Human gingival keratinocytes (HGEK-16) infected with Aggregatibacter aphrophilus HK83 compared with uninfected cells

Immortalized human gingival keratinocytes were either infected for 24 hours with wild-type Aggregatibacter aphrophilus HK83 at a multiplicity of infection of 100 or left unchallenged. A. aphrophilus is an oral symbiont that carries a type VI secretion system, a machine that injects effector proteins into bacterial and possibly host cells.

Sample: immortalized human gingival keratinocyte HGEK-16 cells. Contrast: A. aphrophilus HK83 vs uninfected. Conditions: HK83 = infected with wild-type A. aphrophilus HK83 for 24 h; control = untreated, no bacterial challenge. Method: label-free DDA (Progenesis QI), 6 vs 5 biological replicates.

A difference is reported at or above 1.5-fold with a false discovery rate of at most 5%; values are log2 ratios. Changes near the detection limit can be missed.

Of 3324 proteins compared, 1 was higher and none lower in “HK83” than in “control”.

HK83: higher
• S100A8 (Protein S100-A8): +1.5, q=0.009

The ribose-phosphate pyrophosphokinase (prs) is a bacterial enzyme. Its very large fold reflects bacteria remaining with the infected cells, not a host response. S100A8, one subunit of the antimicrobial protein calprotectin, is higher in infected cells; it is a typical epithelial response to bacteria.